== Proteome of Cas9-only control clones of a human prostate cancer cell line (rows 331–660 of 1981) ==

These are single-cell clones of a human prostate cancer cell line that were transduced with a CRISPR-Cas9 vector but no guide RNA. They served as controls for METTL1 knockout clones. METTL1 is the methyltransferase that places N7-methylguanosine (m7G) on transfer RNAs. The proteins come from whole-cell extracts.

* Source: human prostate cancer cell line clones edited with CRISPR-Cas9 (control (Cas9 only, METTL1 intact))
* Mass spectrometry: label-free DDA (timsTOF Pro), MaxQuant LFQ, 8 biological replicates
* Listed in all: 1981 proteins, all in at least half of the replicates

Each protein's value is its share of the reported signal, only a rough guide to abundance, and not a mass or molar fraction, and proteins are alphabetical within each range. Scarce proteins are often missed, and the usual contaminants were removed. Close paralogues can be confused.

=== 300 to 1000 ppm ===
Gene name	Protein id	Description
ABCE1	P61221	ATP-binding cassette sub-family E member 1
ACTN1	P12814	Alpha-actinin-1
ACTR2	P61160	Actin-related protein 2
ACTR3	P61158	Actin-related protein 3
ADD1	P35611	Alpha-adducin
ADIRF	Q15847	Adipogenesis regulatory factor
AHCY	P23526	Adenosylhomocysteinase
ALCAM	Q13740	CD166 antigen
ALYREF	Q86V81	THO complex subunit 4
ANLN	Q9NQW6	Anillin
ANP32A	P39687	Acidic leucine-rich nuclear phosphoprotein 32 family member A
AP2B1/AP1B1	P63010	AP-2 complex subunit beta
APLP2	Q06481	Amyloid beta precursor like protein 2
APP	P05067	Amyloid-beta precursor protein
ARG1	P05089	Arginase-1
ATAD2	Q6PL18	ATPase family AAA domain-containing protein 2
ATAD3A	Q9NVI7	ATPase family AAA domain-containing protein 3A
ATIC	P31939	Bifunctional purine biosynthesis protein ATIC
ATP1A1	P05023	Sodium/potassium-transporting ATPase subunit alpha-1
ATP6V1A	P38606	V-type proton ATPase catalytic subunit A
AZGP1	P25311	Zinc-alpha-2-glycoprotein
BAG3	O95817	BAG family molecular chaperone regulator 3
BAG6	P46379	Large proline-rich protein BAG6
BLMH	Q13867	Bleomycin hydrolase
BUB3	O43684	Mitotic checkpoint protein BUB3
BZW1	Q7L1Q6	eIF5-mimic protein 2
C8orf33	Q9H7E9	UPF0488 protein C8orf33
CALD1	Q05682	Caldesmon
CALU	O43852	Calumenin
CAND1	Q86VP6	Cullin-associated NEDD8-dissociated protein 1
CAP1	Q01518	Adenylyl cyclase-associated protein 1
CAT	P04040	Catalase
CBX3	Q13185	Chromobox protein homolog 3
CCT5	P48643	T-complex protein 1 subunit epsilon
CCT6A	P40227	T-complex protein 1 subunit zeta
CDK1	P06493	Cyclin-dependent kinase 1
CEP170	Q5SW79	Centrosomal protein of 170 kDa
CHMP4A	Q9BY43	Charged multivesicular body protein 4a
CHMP4B	Q9H444	Charged multivesicular body protein 4b
CKAP4	Q07065	Cytoskeleton-associated protein 4
CLIC1	O00299	Chloride intracellular channel protein 1
COA4	Q9NYJ1	Cytochrome c oxidase assembly factor 4 homolog, mitochondrial
COL5A2	P05997	Collagen alpha-2(V) chain
COL9A2	Q14055	Collagen alpha-2(IX) chain
COPE	O14579	Coatomer subunit epsilon
CPNE3	O75131	Copine-3
CST3	P01034	Cystatin-C
CSTB	P04080	Cystatin-B
CSTF2T	Q9H0L4	Cleavage stimulation factor subunit 2 tau variant
CTNNB1	P35222	Catenin beta-1
CTTN	Q14247	Src substrate cortactin
CYC1	P08574	Cytochrome c1, heme protein, mitochondrial
CYCS	P99999	Cytochrome c
DAZAP1	Q96EP5	DAZ-associated protein 1
DBNL	Q9UJU6	Drebrin-like protein
DCAF13	Q9NV06	DDB1- and CUL4-associated factor 13
DCAF7	P61962	DDB1- and CUL4-associated factor 7
DCTN1	Q14203	Dynactin subunit 1
DDB1	Q16531	DNA damage-binding protein 1
DDT/DDTL	P30046	D-dopachrome decarboxylase
DDX17	Q92841	Probable ATP-dependent RNA helicase DDX17
DENR	O43583	Density-regulated protein
DLGAP5	Q15398	Disks large-associated protein 5
DLST	P36957	Dihydrolipoyllysine-residue succinyltransferase component of 2-oxoglutarate dehydrogenase complex, mitochondrial
DNAH8	Q96JB1	Dynein axonemal heavy chain 8
DNAJB1	P25685	DnaJ homolog subfamily B member 1
DNAJB6/DNAJB3	O75190	DnaJ homolog subfamily B member 6
DNAJC8	O75937	DnaJ homolog subfamily C member 8
DNMT1	P26358	DNA (cytosine-5)-methyltransferase 1
DNTTIP2	Q5QJE6	Deoxynucleotidyltransferase terminal-interacting protein 2
DSTN	P60981	Destrin
DUT	P33316	Deoxyuridine 5'-triphosphate nucleotidohydrolase, mitochondrial
DYNC1H1	Q14204	Cytoplasmic dynein 1 heavy chain 1
EBNA1BP2	Q99848	Probable rRNA-processing protein EBP2
ECHS1	P30084	Enoyl-CoA hydratase, mitochondrial
ECI2	O75521	Enoyl-CoA delta isomerase 2
EDF1	O60869	Endothelial differentiation-related factor 1
EEA1	Q15075	Early endosome antigen 1
EEF1A2	Q05639	Elongation factor 1-alpha 2
EIF2A	Q9BY44	Eukaryotic translation initiation factor 2A
EIF2S1	P05198	Eukaryotic translation initiation factor 2 subunit 1
EIF2S2	P20042	Eukaryotic translation initiation factor 2 subunit 2
EIF2S3/EIF2S3B	P41091	Eukaryotic translation initiation factor 2 subunit 3
EIF3F	O00303	Eukaryotic translation initiation factor 3 subunit F
EIF3M	Q7L2H7	Eukaryotic translation initiation factor 3 subunit M
EIF4B	P23588	Eukaryotic translation initiation factor 4B
EIF4G1	Q04637	Eukaryotic translation initiation factor 4 gamma 1
EIF4G2	P78344	Eukaryotic translation initiation factor 4 gamma 2
EIF4H	Q15056	Eukaryotic translation initiation factor 4H
EIF5	P55010	Eukaryotic translation initiation factor 5
EIF5A/EIF5AL1/EIF5A2	P63241	Eukaryotic translation initiation factor 5A-1
EIF5B	O60841	Eukaryotic translation initiation factor 5B
EIF6	P56537	Eukaryotic translation initiation factor 6
ELOC	Q15369	Elongin-C
EPHA2	P29317	Ephrin type-A receptor 2
EPRS1	P07814	Bifunctional glutamate/proline--tRNA ligase
EPS15L1	Q9UBC2	Epidermal growth factor receptor substrate 15-like 1
ETF1	P62495	Eukaryotic peptide chain release factor subunit 1
ETFB	P38117	Electron transfer flavoprotein subunit beta
ETV5	P41161	ETS translocation variant 5
EZR	P15311	Ezrin
FAM50A/FAM50B	Q14320	Protein FAM50A
FAM98B	Q52LJ0	Protein FAM98B
FARSA	Q9Y285	Phenylalanine--tRNA ligase alpha subunit
FASN	P49327	Fatty acid synthase
FH	P07954	Fumarate hydratase, mitochondrial
FIP1L1	Q6UN15	Pre-mRNA 3'-end-processing factor FIP1
FST	P19883	Follistatin
G6PD	P11413	Glucose-6-phosphate 1-dehydrogenase
GANAB	Q14697	Neutral alpha-glucosidase AB
GART	P22102	Trifunctional purine biosynthetic protein adenosine-3
GDF15	Q99988	Growth/differentiation factor 15
GLS	O94925	Glutaminase kidney isoform, mitochondrial
GMNN	O75496	Geminin
GNAI2	P04899	Guanine nucleotide-binding protein G(i) subunit alpha-2
GNB1	P62873	Guanine nucleotide-binding protein G(I)/G(S)/G(T) subunit beta-1
GNB2	P62879	Guanine nucleotide-binding protein G(I)/G(S)/G(T) subunit beta-2
GOLGB1	Q14789	Golgin subfamily B member 1
GTF2F1	P35269	General transcription factor IIF subunit 1
H2BC21/H2BC3/H2BC17/…	Q16778	Histone H2B type 2-E
HDAC1/HDAC2	Q13547	Histone deacetylase 1
HDLBP	Q00341	Vigilin
HMGA1	P17096	High mobility group protein HMG-I/HMG-Y
HNRNPA0	Q13151	Heterogeneous nuclear ribonucleoprotein A0
HNRNPF	P52597	Heterogeneous nuclear ribonucleoprotein F
HNRNPH3	P31942	Heterogeneous nuclear ribonucleoprotein H3
HNRNPUL2	Q1KMD3	Heterogeneous nuclear ribonucleoprotein U-like protein 2
HP1BP3	Q5SSJ5	Heterochromatin protein 1-binding protein 3
HSF1	Q00613	Heat shock factor protein 1
HYOU1	Q9Y4L1	Hypoxia up-regulated protein 1
IER2	Q9BTL4	Immediate early response gene 2 protein
IKBKG	Q9Y6K9	NF-kappa-B essential modulator
IMMT	Q16891	MICOS complex subunit MIC60
IRF2BPL	Q9H1B7	Probable E3 ubiquitin-protein ligase IRF2BPL
ITGB4	P16144	Integrin beta-4
JPT1	Q9UK76	Jupiter microtubule associated homolog 1
KIFC1	Q9BW19	Kinesin-like protein KIFC1
KNSTRN	Q9Y448	Small kinetochore-associated protein
LASP1	Q14847	LIM and SH3 domain protein 1
LDLR	P01130	Low-density lipoprotein receptor
LGALS3BP	Q08380	Galectin-3-binding protein
LMNB1	P20700	Lamin-B1
LONP1	P36776	Lon protease homolog, mitochondrial
LUC7L3	O95232	Luc7-like protein 3
MACF1	Q9UPN3	Microtubule-actin cross-linking factor 1, isoforms 1/2/3/4/5
MARCHF7	Q9H992	E3 ubiquitin-protein ligase MARCHF7
MARS1	P56192	Methionine--tRNA ligase, cytoplasmic
MAT2A	P31153	S-adenosylmethionine synthase isoform type-2
MATR3	P43243	Matrin-3
MCM4	P33991	DNA replication licensing factor MCM4
MCM7	P33993	DNA replication licensing factor MCM7
MDH1	P40925	Malate dehydrogenase, cytoplasmic
MFAP1	P55081	Microfibrillar-associated protein 1
MLPH	Q9BV36	Melanophilin
MNAT1	P51948	CDK-activating kinase assembly factor MAT1
MORF4L1	Q9UBU8	Mortality factor 4-like protein 1
MORF4L2	Q15014	Mortality factor 4-like protein 2
MTPN	P58546	Myotrophin
MYOF	Q9NZM1	Myoferlin
NAP1L4	Q99733	Nucleosome assembly protein 1-like 4
NDRG1	Q92597	Protein NDRG1
NDUFS1	P28331	NADH-ubiquinone oxidoreductase 75 kDa subunit, mitochondrial
NEFL	P07196	Neurofilament light polypeptide
NIFK	Q9BYG3	MKI67 FHA domain-interacting nucleolar phosphoprotein
NRP1	O14786	Neuropilin-1
NSA2	O95478	Ribosome biogenesis protein NSA2 homolog
NSFL1C	Q9UNZ2	NSFL1 cofactor p47
NUDC	Q9Y266	Nuclear migration protein nudC
NUP153	P49790	Nuclear pore complex protein Nup153
NUP35	Q8NFH5	Nucleoporin NUP35
NUSAP1	Q9BXS6	Nucleolar and spindle-associated protein 1
P4HA1	P13674	Prolyl 4-hydroxylase subunit alpha-1
PAICS	P22234	Bifunctional phosphoribosylaminoimidazole carboxylase/phosphoribosylaminoimidazole succinocarboxamide synthetase
PAK2	Q13177	Serine/threonine-protein kinase PAK 2
PARK7	Q99497	Parkinson disease protein 7
PARP1	P09874	Poly [ADP-ribose] polymerase 1
PDAP1	Q13442	28 kDa heat- and acid-stable phosphoprotein
PDCD5	O14737	Programmed cell death protein 5
PDCD6	O75340	Programmed cell death protein 6
PDCD6IP	Q8WUM4	Programmed cell death 6-interacting protein
PDIA4	P13667	Protein disulfide-isomerase A4
PDLIM7	Q9NR12	PDZ and LIM domain protein 7
PEBP1	P30086	Phosphatidylethanolamine-binding protein 1
PEG10	Q86TG7	Retrotransposon-derived protein PEG10
PFDN1	O60925	Prefoldin subunit 1
PFDN5	Q99471	Prefoldin subunit 5
PFKM	P08237	ATP-dependent 6-phosphofructokinase, muscle type
PFKP	Q01813	ATP-dependent 6-phosphofructokinase, platelet type
PGAM1	P18669	Phosphoglycerate mutase 1
PNP	P00491	Purine nucleoside phosphorylase
PODXL2	Q9NZ53	Podocalyxin-like protein 2
POR	P16435	NADPH--cytochrome P450 reductase
PPP1R14B	Q96C90	Protein phosphatase 1 regulatory subunit 14B
PPP5C	P53041	Serine/threonine-protein phosphatase 5
PRPF19	Q9UMS4	Pre-mRNA-processing factor 19
PRPF3	O43395	U4/U6 small nuclear ribonucleoprotein Prp3
PRPF40A	O75400	Pre-mRNA-processing factor 40 homolog A
PRPF6	O94906	Pre-mRNA-processing factor 6
PRR11	Q96HE9	Proline-rich protein 11
PSAT1	Q9Y617	Phosphoserine aminotransferase
PSIP1	O75475	PC4 and SFRS1-interacting protein
PSMA6	P60900	Proteasome subunit alpha type-6
PSMB5	P28074	Proteasome subunit beta type-5
PSMC1	P62191	26S proteasome regulatory subunit 4
PSMC2	P35998	26S proteasome regulatory subunit 7
PSMC4	P43686	26S proteasome regulatory subunit 6B
PSMD11	O00231	26S proteasome non-ATPase regulatory subunit 11
PSMD14	O00487	26S proteasome non-ATPase regulatory subunit 14
PSMD2	Q13200	26S proteasome non-ATPase regulatory subunit 2
PSMD4	P55036	26S proteasome non-ATPase regulatory subunit 4
PSPC1	Q8WXF1	Paraspeckle component 1
PXN	P49023	Paxillin
PYGB	P11216	Glycogen phosphorylase, brain form
QARS1	P47897	Glutamine--tRNA ligase
RACGAP1	Q9H0H5	Rac GTPase-activating protein 1
RAD21	O60216	Double-strand-break repair protein rad21 homolog
RAD23A	P54725	UV excision repair protein RAD23 homolog A
RALY	Q9UKM9	RNA-binding protein Raly
RANBP1	P43487	Ran-specific GTPase-activating protein
RANGAP1	P46060	Ran GTPase-activating protein 1
RBM3	P98179	RNA-binding protein 3
RBM39	Q14498	RNA-binding protein 39
RBM4	Q9BWF3	RNA-binding protein 4
RCOR1	Q9UKL0	REST corepressor 1
RHOA/RHOC	P61586	Transforming protein RhoA
RNF114	Q9Y508	E3 ubiquitin-protein ligase RNF114
RPL12	P30050	Large ribosomal subunit protein uL11
RPL13A	P40429	Large ribosomal subunit protein uL13
RPL17	P18621	Large ribosomal subunit protein uL22
RPL18A	Q02543	Large ribosomal subunit protein eL20
RPL24	P83731	Large ribosomal subunit protein eL24
RPL26/RPL26L1	P61254	Large ribosomal subunit protein uL24
RPL27A	P46776	Large ribosomal subunit protein uL15
RPL3	P39023	Large ribosomal subunit protein uL3
RPL30	P62888	Large ribosomal subunit protein eL30
RPL36AL/RPL36A	Q969Q0	Ribosomal protein eL42-like
RPL39P5/RPL39	Q59GN2	Putative ribosomal protein eL39-like 5
RPL4	P36578	Large ribosomal subunit protein uL4
RPS13	P62277	Small ribosomal subunit protein uS15
RPS14	P62263	Small ribosomal subunit protein uS11
RPS16	P62249	Small ribosomal subunit protein uS9
RPS2	P15880	Small ribosomal subunit protein uS5
RPS28	P62857	Small ribosomal subunit protein eS28
RPS5	P46782	Small ribosomal subunit protein uS7
RTN4	Q9NQC3	Reticulon-4
RTRAF	Q9Y224	RNA transcription, translation and transport factor protein
S100A11	P31949	Protein S100-A11
S100A4	P26447	Protein S100-A4
S100A6	P06703	Protein S100-A6
S100A8	P05109	Protein S100-A8
S100A9	P06702	Protein S100-A9
SAFB	Q15424	Scaffold attachment factor B1
SBDS	Q9Y3A5	Ribosome maturation protein SBDS
SCAMP3	O14828	Secretory carrier-associated membrane protein 3
SDC1	P18827	Syndecan-1
SEPTIN2	Q15019	Septin-2
SEPTIN7	Q16181	Septin-7
SGTA	O43765	Small glutamine-rich tetratricopeptide repeat-containing protein alpha
SLC3A2	P08195	Amino acid transporter heavy chain SLC3A2
SLU7	O95391	Pre-mRNA-splicing factor SLU7
SMARCA4	P51532	SWI/SNF-related matrix-associated actin-dependent regulator of chromatin subfamily A member 4
SMC2	O95347	Structural maintenance of chromosomes protein 2
SMC4	Q9NTJ3	Structural maintenance of chromosomes protein 4
SMTN	P53814	Smoothelin
SND1	Q7KZF4	Staphylococcal nuclease domain-containing protein 1
SNRNP200	O75643	U5 small nuclear ribonucleoprotein 200 kDa helicase
SNRPB/SNRPN	P14678	Small nuclear ribonucleoprotein-associated proteins B and B'
SNRPD3	P62318	Small nuclear ribonucleoprotein Sm D3
SNU13	P55769	NHP2-like protein 1
SNW1	Q13573	SNW domain-containing protein 1
SPATS2L	Q9NUQ6	SPATS2-like protein
SPINT2	O43291	Kunitz-type protease inhibitor 2
SPTAN1	Q13813	Spectrin alpha chain, non-erythrocytic 1
SPTBN1	Q01082	Spectrin beta chain, non-erythrocytic 1
SRC	P12931	Proto-oncogene tyrosine-protein kinase Src
SRP9	P49458	Signal recognition particle 9 kDa protein
SRRM2	Q9UQ35	Serine/arginine repetitive matrix protein 2
SRSF1	Q07955	Serine/arginine-rich splicing factor 1
SRSF11	Q05519	Serine/arginine-rich splicing factor 11
SSR4	P51571	Translocon-associated protein subunit delta
SSRP1	Q08945	FACT complex subunit SSRP1
STAU1	O95793	Double-stranded RNA-binding protein Staufen homolog 1
SUMO1/SUMO1P1	P63165	Small ubiquitin-related modifier 1
SUPT16H	Q9Y5B9	FACT complex subunit SPT16
SYNCRIP	O60506	Heterogeneous nuclear ribonucleoprotein Q
TACC3	Q9Y6A5	Transforming acidic coiled-coil-containing protein 3
TCOF1	Q13428	Treacle protein
TCP1	P17987	T-complex protein 1 subunit alpha
TFPI	P10646	Tissue factor pathway inhibitor
THRAP3	Q9Y2W1	Thyroid hormone receptor-associated protein 3
TIAL1	Q01085	Nucleolysin TIAR
TIMP2	P16035	Metalloproteinase inhibitor 2
TKT	P29401	Transketolase
TLN1	Q9Y490	Talin-1
TMED10	P49755	Transmembrane emp24 domain-containing protein 10
TMX1	Q9H3N1	Thioredoxin-related transmembrane protein 1
TOMM22	Q9NS69	Mitochondrial import receptor subunit TOM22 homolog
TOMM34	Q15785	Mitochondrial import receptor subunit TOM34
TOP1	P11387	DNA topoisomerase 1
TOP2A	P11388	DNA topoisomerase 2-alpha
TPM4	P67936	Tropomyosin alpha-4 chain
TPR	P12270	Nucleoprotein TPR
TRA2B	P62995	Transformer-2 protein homolog beta
TRIM25	Q14258	E3 ubiquitin/ISG15 ligase TRIM25
TUBB2A	Q13885	Tubulin beta-2A chain
TUFM	P49411	Elongation factor Tu, mitochondrial
TWF1	Q12792	Twinfilin-1
TXNDC5	Q8NBS9	Thioredoxin domain-containing protein 5
UBE2M	P61081	NEDD8-conjugating enzyme Ubc12
UBE2S	Q16763	Ubiquitin-conjugating enzyme E2 S
UBL5	Q9BZL1	Ubiquitin-like protein 5
UBTF	P17480	Nucleolar transcription factor 1
UCHL1	P09936	Ubiquitin carboxyl-terminal hydrolase isozyme L1
UGDH	O60701	UDP-glucose 6-dehydrogenase
UNG	P13051	Uracil-DNA glycosylase
UQCRC2	P22695	Cytochrome b-c1 complex subunit 2, mitochondrial
VARS1	P26640	Valine--tRNA ligase
VDAC1	P21796	Non-selective voltage-gated ion channel VDAC1
VDAC2	P45880	Non-selective voltage-gated ion channel VDAC2
WDR44	Q5JSH3	WD repeat-containing protein 44
YAP1	P46937	Transcriptional coactivator YAP1
YBX3/YBX2	P16989	Y-box-binding protein 3
YTHDF2	Q9Y5A9	YTH domain-containing family protein 2
YTHDF3	Q7Z739	YTH domain-containing family protein 3
YWHAG	P61981	14-3-3 protein gamma
ZFAND5	O76080	AN1-type zinc finger protein 5
ZFR	Q96KR1	Zinc finger RNA-binding protein
ZNF207	O43670	BUB3-interacting and GLEBS motif-containing protein ZNF207
ZNF622	Q969S3	Cytoplasmic 60S subunit biogenesis factor ZNF622
ZNHIT6	Q9NWK9	Box C/D snoRNA protein 1